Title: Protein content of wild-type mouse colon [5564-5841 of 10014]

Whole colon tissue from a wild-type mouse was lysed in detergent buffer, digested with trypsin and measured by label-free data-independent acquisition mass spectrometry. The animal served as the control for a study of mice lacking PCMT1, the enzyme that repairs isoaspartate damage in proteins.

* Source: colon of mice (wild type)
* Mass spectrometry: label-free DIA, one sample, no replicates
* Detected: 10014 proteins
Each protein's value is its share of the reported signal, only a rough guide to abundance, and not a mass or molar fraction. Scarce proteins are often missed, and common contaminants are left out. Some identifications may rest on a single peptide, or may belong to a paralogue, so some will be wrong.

* Axin1, Axin-1	15 ppm
* Insr, Insulin receptor	15 ppm
* Akap10, A-kinase anchor protein 10, mitochondrial	15 ppm
* Tex264, Testis-expressed protein 264 homolog	15 ppm
* Igf1r, Insulin-like growth factor 1 receptor	15 ppm
* Armcx3, Armadillo repeat-containing X-linked protein 3	15 ppm
* Josd2, Josephin-2	15 ppm
* Cda, Cytidine deaminase	15 ppm
* Uqcc5, Ubiquinol-cytochrome c reductase complex assembly factor 5	15 ppm
* Ccdc50, Coiled-coil domain-containing protein 50	15 ppm
* Ube2g1, Ubiquitin-conjugating enzyme E2 G1	15 ppm
* Ccdc88c, Protein Daple	15 ppm
* P3h1, Prolyl 3-hydroxylase 1	15 ppm
* Gap43, Neuromodulin	15 ppm
* Aak1, AP2-associated protein kinase 1	15 ppm
* Txndc11, Thioredoxin domain-containing protein 11	15 ppm
* Glce, D-glucuronyl C5-epimerase	15 ppm
* Elmod2, ELMO domain-containing protein 2	15 ppm
* Pof1b, Protein POF1B	15 ppm
* Dhrs11, Dehydrogenase/reductase SDR family member 11	15 ppm
* Grk6, G protein-coupled receptor kinase 6	15 ppm
* Ptpra, Receptor-type tyrosine-protein phosphatase alpha	15 ppm
* Itgal, Integrin alpha-L	15 ppm
* Tmem59, Transmembrane protein 59	15 ppm
* Dvl3, Segment polarity protein dishevelled homolog DVL-3	15 ppm
* Foxo1, Forkhead box protein O1	15 ppm
* Abhd17b, Alpha/beta hydrolase domain-containing protein 17B	15 ppm
* Kif2c, Kinesin-like protein KIF2C	15 ppm
* Ccdc186, Coiled-coil domain-containing protein 186	15 ppm
* Fars2, Phenylalanine--tRNA ligase, mitochondrial	15 ppm
* Camsap3, Calmodulin-regulated spectrin-associated protein 3	15 ppm
* Zyg11b, Protein zyg-11 homolog B	15 ppm
* Gpr37l1, G-protein coupled receptor 37-like 1	15 ppm
* Nt5dc3, 5'-nucleotidase domain-containing protein 3	15 ppm
* Dcp2, m7GpppN-mRNA hydrolase	15 ppm
* Peli1, E3 ubiquitin-protein ligase pellino homolog 1	15 ppm
* Gmip, GEM-interacting protein	15 ppm
* Mgat5, Alpha-1,6-mannosylglycoprotein 6-beta-N-acetylglucosaminyltransferase A	15 ppm
* Pfkm, ATP-dependent 6-phosphofructokinase, muscle type	15 ppm
* Med28, Mediator of RNA polymerase II transcription subunit 28	15 ppm
* Rims1, Regulating synaptic membrane exocytosis protein 1	15 ppm
* Klf4, Krueppel-like factor 4	15 ppm
* Ces1, Liver carboxylesterase 1	15 ppm
* Dcun1d4, DCN1-like protein 4	15 ppm
* Ehmt1, Histone-lysine N-methyltransferase EHMT1	15 ppm
* Mettl2, tRNA N(3)-cytidine methyltransferase METTL2	15 ppm
* Zfand6, AN1-type zinc finger protein 6	15 ppm
* Ythdc1, YTH domain-containing protein 1	15 ppm
* Pars2, Probable proline--tRNA ligase, mitochondrial	15 ppm
* Ints4, Integrator complex subunit 4	15 ppm
* Usp3, Ubiquitin carboxyl-terminal hydrolase 3	15 ppm
* Donson, Protein downstream neighbor of Son	15 ppm
* Surf2, Surfeit locus protein 2	15 ppm
* Mtr, Methionine synthase	15 ppm
* Ubl7, Ubiquitin-like protein 7	15 ppm
* Krtcap3, Keratinocyte-associated protein 3	15 ppm
* Tlr3, Toll-like receptor 3	15 ppm
* Vps51, Vacuolar protein sorting-associated protein 51 homolog	15 ppm
* Rab6b, Ras-related protein Rab-6B	14 ppm
* Zc3h12d, Probable ribonuclease ZC3H12D	14 ppm
* Magi3, Membrane-associated guanylate kinase, WW and PDZ domain-containing protein 3	14 ppm
* Cmtm4, CKLF-like MARVEL transmembrane domain-containing protein 4	14 ppm
* C6orf132, Uncharacterized protein C6orf132 homolog	14 ppm
* Wwox, WW domain-containing oxidoreductase	14 ppm
* Dpysl5, Dihydropyrimidinase-related protein 5	14 ppm
* Trappc6a, Trafficking protein particle complex subunit 6A	14 ppm
* Ahctf1, Protein ELYS	14 ppm
* Srf, Serum response factor	14 ppm
* Stard7, StAR-related lipid transfer protein 7, mitochondrial	14 ppm
* Uxt, Protein UXT	14 ppm
* Plekhf1, Pleckstrin homology domain-containing family F member 1	14 ppm
* Ttc5, Tetratricopeptide repeat protein 5	14 ppm
* Med23, Mediator of RNA polymerase II transcription subunit 23	14 ppm
* Tob1, Protein Tob1	14 ppm
* Alg1, Chitobiosyldiphosphodolichol beta-mannosyltransferase	14 ppm
* Dhx8, ATP-dependent RNA helicase DHX8	14 ppm
* Rprd1a, Regulation of nuclear pre-mRNA domain-containing protein 1A	14 ppm
* Klhl9, Kelch-like protein 9	14 ppm
* Gtf2h2, General transcription factor IIH subunit 2	14 ppm
* Nt5e, 5'-nucleotidase	14 ppm
* Myo10, Unconventional myosin-X	14 ppm
* Kcnma1, Calcium-activated potassium channel subunit alpha-1	14 ppm
* Dus4l, tRNA-dihydrouridine(20a/20b) synthase [NAD(P)+]-like	14 ppm
* Aftph, Aftiphilin	14 ppm
* Flt1, Vascular endothelial growth factor receptor 1	14 ppm
* Ccnd2, G1/S-specific cyclin-D2	14 ppm
* Gk5, Glycerol kinase 5	14 ppm
* Tox4, TOX high mobility group box family member 4	14 ppm
* Rbmx, RNA-binding motif protein, X chromosome	14 ppm
* Abhd17a, Alpha/beta hydrolase domain-containing protein 17A	14 ppm
* Ctsl, Procathepsin L	14 ppm
* Ncoa7, Nuclear receptor coactivator 7	14 ppm
* Uhrf2, E3 ubiquitin-protein ligase UHRF2	14 ppm
* Txnrd3, Thioredoxin reductase 3	14 ppm
* Ttc4, Tetratricopeptide repeat protein 4	14 ppm
* Rnf115, E3 ubiquitin-protein ligase RNF115	14 ppm
* Pex1, Peroxisomal ATPase PEX1	14 ppm
* P3h3, Prolyl 3-hydroxylase 3	14 ppm
* Sos1, Son of sevenless homolog 1	14 ppm
* Rai14, Ankycorbin	14 ppm
* Heatr6, HEAT repeat-containing protein 6	14 ppm
* Daglb, Diacylglycerol lipase-beta	14 ppm
* Elof1, Transcription elongation factor 1 homolog	14 ppm
* Slc11a2, Natural resistance-associated macrophage protein 2	14 ppm
* Ift25, Intraflagellar transport protein 25 homolog	14 ppm
* Nacc1, Nucleus accumbens-associated protein 1	14 ppm
* Pola2, DNA polymerase alpha subunit B	14 ppm
* Nbeal2, Neurobeachin-like protein 2	14 ppm
* Chd8, Chromodomain-helicase-DNA-binding protein 8	14 ppm
* Smad5, Mothers against decapentaplegic homolog 5	14 ppm
* Rap2b, Ras-related protein Rap-2b	14 ppm
* Kif13a, Kinesin-like protein KIF13A	14 ppm
* Tbxas1, Thromboxane-A synthase	14 ppm
* Mvb12a, Multivesicular body subunit 12A	14 ppm
* Scrn1, Secernin-1	14 ppm
* Fam83b, Protein FAM83B	14 ppm
* Hs2st1, Heparan sulfate 2-O-sulfotransferase 1	14 ppm
* Nsmce1, Non-structural maintenance of chromosomes element 1 homolog	14 ppm
* Ldb3, LIM domain-binding protein 3	14 ppm
* Mafk, Transcription factor MafK	14 ppm
* Tab1, TGF-beta-activated kinase 1 and MAP3K7-binding protein 1	14 ppm
* Dhrs9, Dehydrogenase/reductase SDR family member 9	14 ppm
* Synpo, Synaptopodin	14 ppm
* Capn7, Calpain-7	14 ppm
* Lmod3, Leiomodin-3	14 ppm
* Slc25a46, Mitochondrial outer membrane protein SLC25A46	14 ppm
* Cox11, Cytochrome c oxidase assembly protein COX11, mitochondrial	14 ppm
* Rexo4, RNA exonuclease 4	14 ppm
* Kdf1, Keratinocyte differentiation factor 1	14 ppm
* Fabp3, Fatty acid-binding protein, heart	14 ppm
* Tp53bp1, TP53-binding protein 1	14 ppm
* Ptprf, Receptor-type tyrosine-protein phosphatase F	14 ppm
* Sytl2, Synaptotagmin-like protein 2	14 ppm
* Eipr1, EARP and GARP complex-interacting protein 1	14 ppm
* Hspb7, Heat shock protein beta-7	14 ppm
* Mfap1a/Mfap1b, Microfibrillar-associated protein 1A	14 ppm
* Psen1, Presenilin-1	14 ppm
* Usp19, Ubiquitin carboxyl-terminal hydrolase 19	14 ppm
* Slc23a2, Solute carrier family 23 member 2	14 ppm
* Maco1, Macoilin	14 ppm
* Itgb1bp1, Integrin beta-1-binding protein 1	14 ppm
* Cyb5r4, Cytochrome b5 reductase 4	14 ppm
* Leng9, Leukocyte receptor cluster member 9	14 ppm
* Ddhd2, Triacylglycerol hydrolase DDHD2	14 ppm
* Ugt1a1, UDP-glucuronosyltransferase 1A1	14 ppm
* Mphosph6, M-phase phosphoprotein 6	14 ppm
* Stk40, Serine/threonine-protein kinase 40	14 ppm
* Pdp1, [Pyruvate dehydrogenase [acetyl-transferring]]-phosphatase 1, mitochondrial	14 ppm
* Erbb2, Receptor tyrosine-protein kinase erbB-2	14 ppm
* Rabgap1, Rab GTPase-activating protein 1	14 ppm
* Plpp1, Phospholipid phosphatase 1	14 ppm
* Tns2, Tensin-2	14 ppm
* B3glct, Beta-1,3-glucosyltransferase	14 ppm
* Rufy1, RUN and FYVE domain-containing protein 1	14 ppm
* Tacc1, Transforming acidic coiled-coil-containing protein 1	14 ppm
* Coq10b, Coenzyme Q-binding protein COQ10 homolog B, mitochondrial	14 ppm
* Sh3pxd2a, SH3 and PX domain-containing protein 2A	14 ppm
* Ctse, Cathepsin E	14 ppm
* Pid1, PTB-containing, cubilin and LRP1-interacting protein	14 ppm
* Zzef1, Zinc finger ZZ-type and EF-hand domain-containing protein 1	14 ppm
* Sptssb, Serine palmitoyltransferase small subunit B	14 ppm
* Slc30a6, Zinc transporter 6	14 ppm
* Dhx57, Putative ATP-dependent RNA helicase DHX57	14 ppm
* Septin4, Septin-4	14 ppm
* Orai1, Calcium release-activated calcium channel protein 1	14 ppm
* Gtf2a2, Transcription initiation factor IIA subunit 2	14 ppm
* Ush1c, Harmonin	14 ppm
* Lrrc8c, Volume-regulated anion channel subunit LRRC8C	14 ppm
* Ncs1, Neuronal calcium sensor 1	14 ppm
* Atg16l1, Autophagy-related protein 16-1	14 ppm
* Coq8b, Atypical kinase COQ8B, mitochondrial	14 ppm
* Adgre5, Adhesion G protein-coupled receptor E5	14 ppm
* Nfkbib, NF-kappa-B inhibitor beta	14 ppm
* Lysmd2, LysM and putative peptidoglycan-binding domain-containing protein 2	14 ppm
* Parp10, Protein mono-ADP-ribosyltransferase PARP10	14 ppm
* Tead3, Transcriptional enhancer factor TEF-5	14 ppm
* Clmn, Calmin	14 ppm
* Gpam, Glycerol-3-phosphate acyltransferase 1, mitochondrial	14 ppm
* Gtf2h1, General transcription factor IIH subunit 1	14 ppm
* Zeb2, Zinc finger E-box-binding homeobox 2	14 ppm
* Zc3h4, Zinc finger CCCH domain-containing protein 4	14 ppm
* Il18bp, Interleukin-18-binding protein	14 ppm
* Prpf40b, Pre-mRNA-processing factor 40 homolog B	14 ppm
* Ift20, Intraflagellar transport protein 20 homolog	14 ppm
* Nanp, N-acylneuraminate-9-phosphatase	14 ppm
* Tcf7, Transcription factor 7	14 ppm
* Dr1, Protein Dr1	14 ppm
* Prpf39, Pre-mRNA-processing factor 39	14 ppm
* Psmg4, Proteasome assembly chaperone 4	14 ppm
* Abcg2, Broad substrate specificity ATP-binding cassette transporter ABCG2	14 ppm
* Mef2a, Myocyte-specific enhancer factor 2A	14 ppm
* Dlk1, Protein delta homolog 1	14 ppm
* Syn2, Synapsin-2	14 ppm
* Mid1ip1, Mid1-interacting protein 1	14 ppm
* Prepl, Prolyl endopeptidase-like	14 ppm
* Nab2, NGFI-A-binding protein 2	14 ppm
* Ca3, Carbonic anhydrase 3	14 ppm
* Pcif1, mRNA (2'-O-methyladenosine-N(6)-)-methyltransferase	14 ppm
* Snca, Alpha-synuclein	14 ppm
* Ammecr1, Nuclear protein AMMECR1	14 ppm
* Ankrd52, Serine/threonine-protein phosphatase 6 regulatory ankyrin repeat subunit C	14 ppm
* Micall1, MICAL-like protein 1	14 ppm
* Daam1, Disheveled-associated activator of morphogenesis 1	14 ppm
* Unc13d, Protein unc-13 homolog D	14 ppm
* Aim2, Interferon-inducible protein AIM2	14 ppm
* Gpat4, Glycerol-3-phosphate acyltransferase 4	14 ppm
* Foxk2, Forkhead box protein K2	14 ppm
* Gpsm1, G-protein-signaling modulator 1	14 ppm
* Ep400, E1A-binding protein p400	14 ppm
* Osbpl5, Oxysterol-binding protein-related protein 5	14 ppm
* Rce1, CAAX prenyl protease 2	14 ppm
* Ceacam20, Cell adhesion molecule CEACAM20	14 ppm
* Rhbdf2, Inactive rhomboid protein 2	14 ppm
* Prkaca, cAMP-dependent protein kinase catalytic subunit alpha	14 ppm
* Smyd3, Histone-lysine N-methyltransferase SMYD3	14 ppm
* Itpr1, Inositol 1,4,5-trisphosphate-gated calcium channel ITPR1	14 ppm
* Tmub2, Transmembrane and ubiquitin-like domain-containing protein 2	14 ppm
* Wdr37, WD repeat-containing protein 37	14 ppm
* Myo7b, Unconventional myosin-VIIb	14 ppm
* Fra10ac1, Protein FRA10AC1 homolog	14 ppm
* Coq3, Ubiquinone biosynthesis O-methyltransferase, mitochondrial	14 ppm
* Myl2, Myosin regulatory light chain 2, ventricular/cardiac muscle isoform	14 ppm
* Bcl2, Apoptosis regulator Bcl-2	14 ppm
* Spon1, Spondin-1	14 ppm
* Wdr6, tRNA (34-2'-O)-methyltransferase regulator WDR6	14 ppm
* Cdk2ap1, Cyclin-dependent kinase 2-associated protein 1	14 ppm
* Map3k2, Mitogen-activated protein kinase kinase kinase 2	14 ppm
* Spns1, Protein spinster homolog 1	14 ppm
* Hopx, Homeodomain-only protein	14 ppm
* Pus10, tRNA pseudouridine synthase Pus10	14 ppm
* Grb14, Growth factor receptor-bound protein 14	14 ppm
* Ylpm1, YLP motif-containing protein 1	14 ppm
* Afg3l1, Mitochondrial inner membrane m-AAA protease component AFG3L1	14 ppm
* Meaf6, Chromatin modification-related protein MEAF6	14 ppm
* Sars2, Serine--tRNA ligase, mitochondrial	14 ppm
* Tnk1, Non-receptor tyrosine-protein kinase TNK1	14 ppm
* Rdh7, Retinol dehydrogenase 7	14 ppm
* Ptrh1, Probable peptidyl-tRNA hydrolase	14 ppm
* Hemk2, Methyltransferase HEMK2	14 ppm
* Diaph2, Protein diaphanous homolog 2	14 ppm
* Dst, Dystonin	14 ppm
* Prkcb, Protein kinase C beta type	14 ppm
* Retreg3, Reticulophagy regulator 3	14 ppm
* Helz2, 3'-5' exoribonuclease HELZ2	14 ppm
* Ids, Iduronate 2-sulfatase	14 ppm
* Kirrel1, Kin of IRRE-like protein 1	13 ppm
* Rnf14, E3 ubiquitin-protein ligase RNF14	13 ppm
* Slc49a4, Solute carrier family 49 member 4	13 ppm
* Vars2, Valine--tRNA ligase, mitochondrial	13 ppm
* Crp, C-reactive protein	13 ppm
* Terf2ip, Telomeric repeat-binding factor 2-interacting protein 1	13 ppm
* Ccnl1, Cyclin-L1	13 ppm
* Hltf, Helicase-like transcription factor	13 ppm
* Ncoa2, Nuclear receptor coactivator 2	13 ppm
* Dbn1, Drebrin	13 ppm
* Rtn3, Reticulon-3	13 ppm
* Mnat1, CDK-activating kinase assembly factor MAT1	13 ppm
* U2af1l4, Splicing factor U2AF 26 kDa subunit	13 ppm
* Arxes1/Arxes2, Adipocyte-related X-chromosome expressed sequence 1	13 ppm
* Jcad, Junctional cadherin 5-associated protein	13 ppm
* Ciao2a, Cytosolic iron-sulfur assembly component 2A	13 ppm
* Dap, Death-associated protein 1	13 ppm
* Pet100, Protein PET100 homolog, mitochondrial	13 ppm
* Stk10, Serine/threonine-protein kinase 10	13 ppm
* Gpatch11, G patch domain-containing protein 11	13 ppm
* Cebpa, CCAAT/enhancer-binding protein alpha	13 ppm
* Syngr3, Synaptogyrin-3	13 ppm
* Anln, Anillin	13 ppm
* Pmm1, Phosphomannomutase 1	13 ppm
* Znf277, Zinc finger protein 277	13 ppm
* Ak4, Adenylate kinase 4, mitochondrial	13 ppm
* Fam193a, Protein FAM193A	13 ppm
* Sipa1l1, Signal-induced proliferation-associated 1-like protein 1	13 ppm
* Galns, N-acetylgalactosamine-6-sulfatase	13 ppm
* Aqp1, Aquaporin-1	13 ppm
* Bud13, BUD13 homolog	13 ppm
* Pgpep1, Pyroglutamyl-peptidase 1	13 ppm
* Smg9, Nonsense-mediated mRNA decay factor SMG9	13 ppm